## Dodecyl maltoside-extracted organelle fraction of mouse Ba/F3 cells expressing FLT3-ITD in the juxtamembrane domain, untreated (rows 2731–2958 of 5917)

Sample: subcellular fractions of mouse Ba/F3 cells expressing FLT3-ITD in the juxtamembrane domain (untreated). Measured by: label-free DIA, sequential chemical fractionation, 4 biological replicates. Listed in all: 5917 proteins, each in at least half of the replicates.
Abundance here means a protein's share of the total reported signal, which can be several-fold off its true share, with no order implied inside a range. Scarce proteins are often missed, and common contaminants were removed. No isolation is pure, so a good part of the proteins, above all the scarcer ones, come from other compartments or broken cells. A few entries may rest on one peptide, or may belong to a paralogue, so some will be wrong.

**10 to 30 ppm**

| Gene | Protein id | Usual location |
| --- | --- | --- |
| 4931406P16Rik | 4931406P16Rik |  |
| Actn1 | Q7TPR4 | cytoplasm and cytoskeleton |
| Actr10 | Q9QZB7 | cytoplasm and cytoskeleton |
| Acyp1 | P56376 |  |
| Adam9 | Q61072 | cell membrane |
| Add3 | Q9QYB5 | cytoplasm and cytoskeleton |
| Adgb | G3UZ78 | cell projection and cilium |
| Adprh | P54923 |  |
| Agpat3 | Q9D517 | endoplasmic reticulum and nucleus |
| Angptl2 | Q9R045 | secreted |
| Ankrd13a | Q80UP5 | cell membrane and late endosome |
| Ap1s3 | Q7TN05 | Golgi and cytoplasmic vesicle membrane |
| Aph1a | Q8BVF7 | endoplasmic reticulum and Golgi |
| Arf4 | P61750 | Golgi and membrane |
| Arhgap30 | Q640N3 | cytoplasmic vesicle |
| Arih2 | Q9Z1K6 | nucleus and cytoplasm |
| Atp13a3 | Q5XF89 | recycling endosome membrane and early endosome membrane |
| Atp2b2 | Q9R0K7 | cell membrane and apical cell membrane |
| Axl | Q00993 | cell membrane |
| Babam1 | Q3UI43 | cytoplasm and nucleus |
| Blzf1 | Q8R2X8 | Golgi |
| Bop1 | P97452 | nucleus and nucleolus |
| Calcoco1 | Q8CGU1 | cytoplasm and nucleus |
| Camk2g | Q923T9 | sarcoplasmic reticulum membrane |
| Casp3 | P70677 | cytoplasm |
| Ccdc12 | Q8R344 |  |
| Cd274 | Q9EP73 | cell membrane and early endosome membrane |
| Cd82 | P40237 | cell membrane and cytoplasmic vesicle |
| Cdca8 | Q8BHX3 | nucleus and nucleolus |
| Cdv3 | Q4VAA2 | cytoplasm |
| Cebpzos | Q8BTE5 | mitochondrion |
| Cherp | Q8CGZ0 | cytoplasm and perinuclear region |
| Chpt1 | Q8C025 | Golgi |
| Chsy1 | Q6ZQ11 | Golgi and secreted |
| Cln5 | Q3UMW8 | lysosome and membrane |
| Cmas | Q99KK2 | nucleus |
| Cnot2 | Q8C5L3 | cytoplasm and nucleus |
| Cog5 | Q8C0L8 | cytoplasm and cytosol |
| Coro1b | Q9WUM3 | cytoplasm and cytoskeleton |
| Coro7 | Q9D2V7 | Golgi and cytoplasmic vesicle |
| Cox10 | Q8CFY5 | mitochondrion |
| Cpa3 | P15089 | cytoplasmic vesicle and secretory vesicle |
| Cpsf4 | Q8BQZ5 | nucleus |
| Crls1 | Q80ZM8 | mitochondrion |
| Cryz | P47199 | cytoplasm |
| Ctbs | Q8R242 | lysosome |
| Ctcf | Q61164 | nucleus and nucleoplasm |
| Ctdsp1 | P58466 | nucleus |
| Ctps2 | P70303 |  |
| Cul1 | Q9WTX6 |  |
| Cwc15 | Q9JHS9 | nucleus |
| Cyba | Q61462 | cell membrane |
| D11Wsu47e | D11Wsu47e |  |
| Dctn1 | O08788 | cytoplasm and cytoskeleton |
| Ddt | O35215 | cytoplasm |
| Ddx27 | Q921N6 | nucleus and nucleolus |
| Ddx46 | Q569Z5 | nucleus and cajal body |
| Dhx36 | Q8VHK9 | nucleus and cytoplasm |
| Dmpk | P54265 | sarcoplasmic reticulum membrane and cell membrane |
| Ebna1bp2 | Q9D903 | nucleus and nucleolus |
| Eif2ak3 | Q9Z2B5 | endoplasmic reticulum |
| Emg1 | O35130 | nucleus and nucleolus |
| Eml2 | Q7TNG5 | cytoplasm and cytoskeleton |
| Espn | Q9ET47 | cytoplasm and cytoskeleton |
| Exosc8 | Q9D753 | cytoplasm and nucleus |
| Fam241a | Q9CZL2 | membrane |
| Fam76a | Q922G2 |  |
| Fpgs | P48760 | mitochondrion and cytoplasm |
| FRRS1 | Q8K385 | membrane |
| Fyttd1 | Q91Z49 | nucleus and nucleoplasm |
| Gabarapl2 | P60521 | cytoplasmic vesicle and autophagosome |
| Gapt | Q8CB93 | cell membrane |
| Gcnt1 | Q09324 | Golgi |
| Ggcx | Q9QYC7 | endoplasmic reticulum |
| Ggt1 | Q60928 | cell membrane |
| Gnptab | Q69ZN6 | Golgi |
| Gpx1 | P11352 | cytoplasm and mitochondrion |
| Grk2 | Q99MK8 | cytoplasm and cell membrane |
| Gtpbp6 | Q3U6U5 |  |
| Hdac1 | O09106 | nucleus |
| Heatr3 | Q8BQM4 |  |
| Herpud1 | Q9JJK5 | endoplasmic reticulum |
| Hs6st1 | Q9QYK5 | membrane |
| Ifrd2 | Q9D8U0 |  |
| Igbp1 | Q61249 | cytoplasm |
| Ik | Q9Z1M8 | nucleus and nucleoplasm |
| Ipo7 | Q9EPL8 | cytoplasm and nucleus |
| Itga6 | Q61739 | cell membrane |
| Itm2c | Q91VK4 | lysosome and cell membrane |
| Itsn2 | Q9Z0R6 | cytoplasm |
| Kctd5 | Q8VC57 | cytoplasm and cytosol |
| Kpna1 | Q60960 | cytoplasm and nucleus |
| Kxd1 | Q80XH1 | lysosome |
| Lrp10 | Q7TQH7 | membrane and coated pit |
| Lsm12 | Q9D0R8 | cytoplasm |
| Maco1 | Q7TQE6 | rough endoplasmic reticulum membrane and nucleus |
| Mbd3 | Q9Z2D8 | nucleus and chromosome |
| Mdn1 | Mdn1 |  |
| Mfap3 | Q922T2 | cell membrane |
| Mfsd5 | Q921Y4 | cell membrane |
| Mgst3 | Q9CPU4 | mitochondrion |
| Mpc2 | Q9D023 | mitochondrion |
| Msh6 | P54276 | nucleus and chromosome |
| mt-Co3 | P00416 | mitochondrion |
| Mterf2 | Q8BKY8 | mitochondrion |
| Mtfr1 | Q99MB2 | mitochondrion |
| Mtg2 | Mtg2 |  |
| Ngp | O08692 | secreted and cytoplasmic granule |
| Nip7 | Q9CXK8 | nucleus and nucleolus |
| Nlrp5 | Q9R1M5 | cytoplasm and cytoplasmic vesicle |
| Nmt1 | O70310 | cytoplasm and cytosol |
| Noc2l | Q9WV70 | nucleus and nucleoplasm |
| Noct | O35710 | cytoplasm and nucleus |
| Ntmt1 | Q8R2U4 | nucleus |
| Nub1 | P54729 | nucleus |
| Nucks1 | Q80XU3 | nucleus and chromosome |
| Nudt18 | Q3U2V3 |  |
| Nup37 | Q9CWU9 | chromosome and centromere |
| Nup54 | Q8BTS4 | nucleus and nuclear pore complex |
| Nup88 | Q8CEC0 | nucleus and nuclear pore complex |
| Nutf2 | P61971 | cytoplasm and cytosol |
| Ola1 | Q9CZ30 | cytoplasm and nucleus |
| Oxsr1 | Q6P9R2 | cytoplasm |
| Paf1 | Q8K2T8 | nucleus |
| Pak2 | Q8CIN4 | cytoplasm and nucleus |
| Pbxip1 | Q3TVI8 | cytoplasm and cytoskeleton |
| Pcnp | Q6P8I4 | nucleus |
| Pdap1 | Q3UHX2 |  |
| Pfas | Q5SUR0 | cytoplasm |
| Pfdn2 | O70591 | nucleus and cytoplasm |
| Pgghg | Q8BP56 |  |
| Pglyrp1 | O88593 | cytoplasm and secreted |
| Pigb | Q9JJQ0 | endoplasmic reticulum |
| Pip4p1 | Q3TWL2 | late endosome membrane and lysosome |
| Pitpnb | P53811 | Golgi and endoplasmic reticulum |
| Plrg1 | Q922V4 | nucleus |
| Plscr3 | Q9JIZ9 | mitochondrion and nucleus |
| Pnp | P23492 | cytoplasm |
| Polr2b | Q8CFI7 | nucleus |
| Pomk | Q3TUA9 | endoplasmic reticulum |
| Ppan | Q91YU8 | nucleus and nucleolus |
| Ppig | A2AR02 | nucleus |
| Ppih | Q9D868 | nucleus and cytoplasm |
| Ppp3r1 | Q63810 | cytoplasm and cytosol |
| Pqlc1 | Pqlc1 |  |
| Prcd | Q00LT2 | cell projection and cilium |
| Prpf3 | Q922U1 | nucleus |
| Ptdss1 | Q99LH2 | endoplasmic reticulum |
| Ptdss2 | Q9Z1X2 | endoplasmic reticulum and membrane |
| Ptpn2 | Q06180 | endoplasmic reticulum and nucleus |
| Pum2 | Q80U58 | cytoplasm and cytoplasmic granule |
| Qpctl | Q8BH73 | Golgi |
| Rbm28 | Q8CGC6 | nucleus and nucleolus |
| Rcor1 | Q8CFE3 | nucleus |
| Retreg1 | Q8VE91 | Golgi and endoplasmic reticulum |
| Retsat | Q64FW2 | endoplasmic reticulum |
| Rfc3 | Q8R323 | nucleus |
| Riox1 | Q9JJF3 | nucleus and nucleolus |
| Rpp14 | Q9CQH8 | nucleus and nucleolus |
| Rrp15 | Q9CYX7 |  |
| S100a4 | P07091 | secreted and nucleus |
| Sar1a | P36536 | endoplasmic reticulum and Golgi |
| Serinc1 | Q9QZI8 | endoplasmic reticulum |
| Sh3bgrl3 | Q91VW3 | cytoplasm and cytosol |
| Shc1 | P98083 | cytoplasm and cell junction |
| Sla2 | Q8R4L0 | cytoplasm and cell membrane |
| Slc11a2 | P49282 | Golgi and early endosome membrane |
| Slc17a5 | Q8BN82 | basolateral cell membrane and cytoplasmic vesicle |
| Slc19a1 | P41438 | cell membrane and apical cell membrane |
| Slc19a2 | Q9EQN9 | cell membrane |
| Slc25a16 | Q8C0K5 | mitochondrion |
| Slc25a36 | Q922G0 | mitochondrion |
| Slc25a40 | Q8BGP6 | mitochondrion |
| Slc30a6 | Q8BJM5 | Golgi |
| Slc35a2 | Q9R0M8 | Golgi |
| Slc39a10 | Q6P5F6 | cell membrane and apical cell membrane |
| Slc39a6 | Q8C145 | cell membrane and cell projection |
| Slc9a3r2 | Slc9a3r2 |  |
| Smap1 | Q91VZ6 | cell membrane |
| Smarce1 | O54941 | nucleus |
| Smc4 | Q8CG47 | nucleus and cytoplasm |
| Smim11a | Smim11a |  |
| Snapin | Q9Z266 | membrane and cytoplasm |
| Snf8 | Q9CZ28 | cytoplasm and endosome membrane |
| Snx11 | Q91WL6 | cell membrane and endosome |
| Snx17 | Q8BVL3 | cytoplasm and early endosome |
| Specc1l | Q2KN98 | cytoplasm and cytoskeleton |
| Spint2 | Q9WU03 | cell membrane and cytoplasm |
| Spns3 | Q9D232 | membrane |
| Spout1 | Q3UHX9 | cytoplasm and cytoskeleton |
| Sppl3 | Q9CUS9 | endoplasmic reticulum and Golgi |
| Sptan1 | P16546 | cytoplasm and cytoskeleton |
| Srebf2 | Q3U1N2 | endoplasmic reticulum and Golgi |
| Srpk1 | O70551 | cytoplasm and nucleus |
| Srrm1 | Q52KI8 | nucleus |
| Tbc1d15 | Q9CXF4 | cytoplasm |
| Tmem131 | O70472 | membrane |
| Tmem161a | Q8VCA6 | membrane |
| Tmem176b | Q9R1Q6 | nucleus |
| Tmem9 | Q9CR23 | lysosome and late endosome membrane |
| Tnfaip8 | Q921Z5 | cytoplasm |
| Tnpo1 | Q8BFY9 | cytoplasm and nucleus |
| Tor1a | Q9ER39 | endoplasmic reticulum and nucleus |
| Trappc3 | O55013 | Golgi and endoplasmic reticulum |
| Trim13 | Q9CYB0 | endoplasmic reticulum |
| Trip11 | Trip11 |  |
| Trpm7 | Q923J1 | cell membrane and cytoplasmic vesicle membrane |
| Txnrd1 | Q9JMH6 | cytoplasm |
| Ugcg | O88693 | Golgi |
| Unc45a | Q99KD5 | cytoplasm and perinuclear region |
| Vcl | Q64727 | cell membrane and cell junction |
| Vps25 | Q9CQ80 | cytoplasm and endosome membrane |
| Vps36 | Q91XD6 | cytoplasm and endosome |
| Vrk1 | Q80X41 | nucleus and cytoplasm |
| Vwa5a | Q99KC8 |  |
| Washc1 | Q8VDD8 | early endosome membrane and recycling endosome membrane |
| Washc3 | Q9CR27 | early endosome |
| Wdfy1 | E9Q4P1 | early endosome |
| Wdr12 | Q9JJA4 | nucleus and nucleolus |
| Wdr33 | Q8K4P0 | nucleus |
| Wdr36 | Wdr36 |  |
| Wdr82 | Q8BFQ4 | nucleus and chromosome |
| Xab2 | Q9DCD2 | nucleus |
| Xylt1 | Q811B1 | Golgi |
| Ythdf1 | P59326 | cytoplasm and p-body |
| Zbtb17 | Q60821 | nucleus |
| Zc3h4 | Q6ZPZ3 | chromosome |
| Zdhhc21 | Q9D270 | Golgi and cell membrane |